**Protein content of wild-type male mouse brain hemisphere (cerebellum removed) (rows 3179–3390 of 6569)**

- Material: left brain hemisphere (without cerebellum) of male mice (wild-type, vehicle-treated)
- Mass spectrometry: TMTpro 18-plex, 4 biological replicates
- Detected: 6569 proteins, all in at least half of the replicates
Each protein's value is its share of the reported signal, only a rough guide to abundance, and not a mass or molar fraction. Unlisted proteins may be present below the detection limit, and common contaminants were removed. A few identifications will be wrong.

gene	name	amount (ppm)
Surf1	Surfeit locus protein 1	62
Smu1	WD40 repeat-containing protein SMU1	62
Ntrk3	NT-3 growth factor receptor	62
Mcee	Methylmalonyl-CoA epimerase, mitochondrial	62
Rab4a	Ras-related protein Rab-4A	62
Tubgcp2	Gamma-tubulin complex component 2	62
Bmpr2	Bone morphogenetic protein receptor type-2	62
Rsf1	Remodeling and spacing factor 1	62
Tusc3	Dolichyl-diphosphooligosaccharide--protein glycosyltransferase subunit TUSC3	61
Tm9sf3	Transmembrane 9 superfamily member 3	61
Edf1	Endothelial differentiation-related factor 1	61
Bzw2	eIF5-mimic protein 1	61
Dnajc5	DnaJ homolog subfamily C member 5	61
Fam151b	Protein FAM151B	61
Lima1	LIM domain and actin-binding protein 1	61
Mien1	Migration and invasion enhancer 1	61
Chat	Choline O-acetyltransferase	61
Lyst	Lysosomal-trafficking regulator	61
Gmds	GDP-mannose 4,6 dehydratase	61
Usp46	Ubiquitin carboxyl-terminal hydrolase 46	61
Mrps30	Large ribosomal subunit protein mL65	61
Pja1	E3 ubiquitin-protein ligase Praja-1	61
Myo16	Unconventional myosin-XVI	61
Ogfrl1	Opioid growth factor receptor-like protein 1	61
Chn2	Chimaerin	61
Pikfyve	1-phosphatidylinositol 3-phosphate 5-kinase	61
Gfod1	Glucose-fructose oxidoreductase domain-containing protein 1	61
Slc7a8	Large neutral amino acids transporter small subunit 2	61
Glb1	Beta-galactosidase	61
Rab33b	Ras-related protein Rab-33B	61
Entpd2	Ectonucleoside triphosphate diphosphohydrolase 2	61
Ophn1	Oligophrenin-1	61
Nt5e	5'-nucleotidase	61
Sh2b1	SH2B adapter protein 1	61
Otud7b	OTU domain-containing protein 7B	61
Ubxn1	UBX domain-containing protein 1	61
Csnk1g3	Casein kinase I isoform gamma-3	60
Bcl7a	B-cell CLL/lymphoma 7 protein family member A	60
Pi4k2a	Phosphatidylinositol 4-kinase type 2-alpha	60
F8a1	40-kDa huntingtin-associated protein	60
Golph3	Golgi phosphoprotein 3	60
Tdp1	Tyrosyl-DNA phosphodiesterase 1	60
Adrm1	Proteasomal ubiquitin receptor ADRM1	60
Ccz1	Vacuolar fusion protein CCZ1 homolog	60
Rbx1	E3 ubiquitin-protein ligase RBX1	60
Fbll1	RNA 2'-O-methyltransferase FBLL1	60
Hax1	HCLS1-associated protein X-1	60
Hm13	Signal peptide peptidase	60
Adcy1	Adenylate cyclase type 1	60
Wipi2	WD repeat domain phosphoinositide-interacting protein 2	60
Armcx3	Armadillo repeat-containing X-linked protein 3	60
Smap	Small acidic protein	60
Nutf2	Nuclear transport factor 2	60
Cnn3	Calponin-3	60
Ctsa	Lysosomal protective protein	60
Gpt	Alanine aminotransferase 1	60
Pde4d	3',5'-cyclic-AMP phosphodiesterase 4D	60
Mrpl15	Large ribosomal subunit protein uL15m	60
Plekha6	Pleckstrin homology domain-containing family A member 6	60
Skic3	Superkiller complex protein 3	60
Isoc1	Isochorismatase domain-containing protein 1	60
Ppfia4	Liprin-alpha 4	60
Camk2n1	Calcium/calmodulin-dependent protein kinase II inhibitor 1	60
Scg5	Neuroendocrine protein 7B2	59
Crtc1	CREB-regulated transcription coactivator 1	59
Amfr	E3 ubiquitin-protein ligase AMFR	59
Stx7	Syntaxin-7	59
Gspt2	Eukaryotic peptide chain release factor GTP-binding subunit ERF3B	59
Kcnc3	Voltage-gated potassium channel KCNC3	59
Atg9a	Autophagy-related protein 9A	59
Bcl2l13	Bcl-2-like protein 13	59
Sec11a	Signal peptidase complex catalytic subunit SEC11A	59
Cfap418	Cilia- and flagella-associated protein 418	59
Sco1	Protein SCO1 homolog, mitochondrial	59
Il1rapl1	Interleukin-1 receptor accessory protein-like 1	59
Rbm15	RNA-binding protein 15	59
Golga7	Golgin subfamily A member 7	59
Dctn5	Dynactin subunit 5	59
Fam107b	Protein FAM107B	59
Spast	Spastin	59
Pqbp1	Polyglutamine-binding protein 1	59
Mast3	Microtubule-associated serine/threonine-protein kinase 3	59
Cdipt	CDP-diacylglycerol--inositol 3-phosphatidyltransferase	59
Cyp2d22	Cytochrome P450	59
Chkb	Choline/ethanolamine kinase	59
Otud7a	OTU domain-containing protein 7A	59
Vps39	Vam6/Vps39-like protein	59
Atp5mj	ATP synthase F(0) complex subunit j, mitochondrial	58
Rab2b	Ras-related protein Rab-2B	58
Poldip2	Polymerase delta-interacting protein 2	58
As3mt	Arsenite methyltransferase	58
Smpd1	Sphingomyelin phosphodiesterase	58
Rtkn	Rhotekin	58
Tiam1	Rho guanine nucleotide exchange factor TIAM1	58
Trappc12	Trafficking protein particle complex subunit 12	58
Fgfr1op2	FGFR1 oncogene partner 2 homolog	58
Sash1	SAM and SH3 domain-containing protein 1	58
Emc3	ER membrane protein complex subunit 3	58
Ncstn	Nicastrin	58
Tmem11	Transmembrane protein 11, mitochondrial	58
C1qbp	Complement component 1 Q subcomponent-binding protein, mitochondrial	58
Zer1	Protein zer-1 homolog	58
Afg2a/Katnal2	ATPase family gene 2 protein homolog A	58
Uqcr10	Cytochrome b-c1 complex subunit 9	58
Insr	Insulin receptor	58
Fsd1l	Fibronectin type III and SPRY domain containing 1-like	58
Mocs3	Adenylyltransferase and sulfurtransferase MOCS3	58
Nt5c2	Cytosolic purine 5'-nucleotidase	58
Tnpo1	Transportin-1	58
Dpp9	Dipeptidyl peptidase 9	58
Csnk1d	Casein kinase I isoform delta	58
Mcrip1	Mapk-regulated corepressor-interacting protein 1	58
Ptrh2	Peptidyl-tRNA hydrolase 2, mitochondrial	58
Ndufaf3	NADH dehydrogenase [ubiquinone] 1 alpha subcomplex assembly factor 3	58
Doc2a	Double C2-like domain-containing protein alpha	58
Hid1	Protein HID1	58
Psme3	Proteasome activator complex subunit 3	58
Svip	Small VCP/p97-interacting protein	58
Rpap3	RNA polymerase II-associated protein 3	57
Shisa6	Protein shisa-6	57
Rufy2	RUN and FYVE domain-containing protein 2	57
Vps25	Vacuolar protein-sorting-associated protein 25	57
Clcn6	H(+)/Cl(-) exchange transporter 6	57
Pfdn4	Prefoldin subunit 4	57
Fcsk	L-fucose kinase	57
Tbc1d5	TBC1 domain family member 5	57
Ranbp9	Ran-binding protein 9	57
Coq3	Ubiquinone biosynthesis O-methyltransferase, mitochondrial	57
Pcbd1	Pterin-4-alpha-carbinolamine dehydratase	57
Rgs17	Regulator of G-protein signaling 17	57
Hspa13	Heat shock 70 kDa protein 13	57
Pde4a	3',5'-cyclic-AMP phosphodiesterase 4A	57
Clcn4	H(+)/Cl(-) exchange transporter 4	57
Rlbp1	Retinaldehyde-binding protein 1	57
Afg1l	AFG1-like ATPase	57
Akap9	A-kinase anchor protein 9	57
Npc2	NPC intracellular cholesterol transporter 2	57
Tmem132a	Transmembrane protein 132A	57
Zbtb8os	Protein archease	57
Ptcd3	Small ribosomal subunit protein mS39	57
Sap18	Histone deacetylase complex subunit SAP18	57
Aftph	Aftiphilin	57
Bles03	UPF0696 protein C11orf68 homolog	56
Msra	Mitochondrial peptide methionine sulfoxide reductase	56
Bpgm	Bisphosphoglycerate mutase	56
Dnajb6	DnaJ homolog subfamily B member 6	56
Nufip2	FMR1-interacting protein NUFIP2	56
Coq8a	Atypical kinase COQ8A, mitochondrial	56
Bcar1	Breast cancer anti-estrogen resistance protein 1	56
Prkaa2	5'-AMP-activated protein kinase catalytic subunit alpha-2	56
Mrpl11	Large ribosomal subunit protein uL11m	56
Gna12	Guanine nucleotide-binding protein subunit alpha-12	56
Adprs	ADP-ribosylhydrolase ARH3	56
Rabggtb	Geranylgeranyl transferase type-2 subunit beta	56
H1f10	H1 histone family, member X	56
Prps2	Ribose-phosphate pyrophosphokinase 2	56
Phactr3	Phosphatase and actin regulator 3	56
Ap3s1	AP-3 complex subunit sigma-1	56
Snx15	Sorting nexin-15	56
Cyb5a	Cytochrome b5	56
Pgs1	CDP-diacylglycerol--glycerol-3-phosphate 3-phosphatidyltransferase, mitochondrial	55
Arf4	ADP-ribosylation factor 4	55
Sdhc	Succinate dehydrogenase cytochrome b560 subunit, mitochondrial	55
Nap1l5	Nucleosome assembly protein 1-like 5	55
Camlg	Guided entry of tail-anchored proteins factor CAMLG	55
Gng7	Guanine nucleotide-binding protein G(I)/G(S)/G(O) subunit gamma-7	55
Pxn	Paxillin	55
Arl6ip1	ADP-ribosylation factor-like protein 6-interacting protein 1	55
Ghitm	Growth hormone-inducible transmembrane protein	55
Gtf2f2	General transcription factor IIF subunit 2	55
Ppp2r2c	Serine/threonine-protein phosphatase 2A 55 kDa regulatory subunit B gamma isoform	55
Nup153	Nuclear pore complex protein Nup153	55
Macrod2	ADP-ribose glycohydrolase MACROD2	55
Tm9sf4	Transmembrane 9 superfamily member 4	55
Acbd5	Acyl-CoA-binding domain-containing protein 5	55
Trappc2l	Trafficking protein particle complex subunit 2-like protein	55
Coq7	NADPH-dependent 3-demethoxyubiquinone 3-hydroxylase, mitochondrial	55
Phka1	Phosphorylase b kinase regulatory subunit alpha, skeletal muscle isoform	55
Slc20a2	Sodium-dependent phosphate transporter 2	55
Maged1	Melanoma-associated antigen D1	55
Snrk	SNF-related serine/threonine-protein kinase	55
Shfl	Shiftless antiviral inhibitor of ribosomal frameshifting protein homolog	55
Fhip2a	FHF complex subunit HOOK interacting protein 2A	55
Tra2a	Transformer-2 protein homolog alpha	55
Bri3bp	BRI3-binding protein	55
Xrn1	5'-3' exoribonuclease 1	55
Cyth3	Cytohesin-3	55
Comtd1	Catechol O-methyltransferase domain-containing protein 1	55
Rab22a	Ras-related protein Rab-22A	55
Dzank1	Double zinc ribbon and ankyrin repeat-containing protein 1	55
Ubxn4	UBX domain-containing protein 4	55
Glrx	Glutaredoxin-1	55
Nhsl2	NHS-like protein 2	55
Dcun1d2	DCN1-like protein 2	55
Itfg1	T-cell immunomodulatory protein	55
Mycbp	c-Myc-binding protein	55
Uckl1	Uridine-cytidine kinase-like 1	55
Ptpmt1	Phosphatidylglycerophosphatase and protein-tyrosine phosphatase 1	55
Nat8l	N-acetylaspartate synthetase	55
Rras	Ras-related protein R-Ras	55
Wdr41	WD repeat-containing protein 41	54
Txlna	Alpha-taxilin	54
Faim2	Protein lifeguard 2	54
Snrpd3	Small nuclear ribonucleoprotein Sm D3	54
Mrpl44	Large ribosomal subunit protein mL44	54
Commd10	COMM domain-containing protein 10	54
Lrfn5	Leucine-rich repeat and fibronectin type-III domain-containing protein 5	54
Plrg1	Pleiotropic regulator 1	54
Nup133	Nuclear pore complex protein Nup133	54
Nup210	Nuclear pore membrane glycoprotein 210	54
Jpt1	Jupiter microtubule associated homolog 1	54
Nub1	NEDD8 ultimate buster 1	54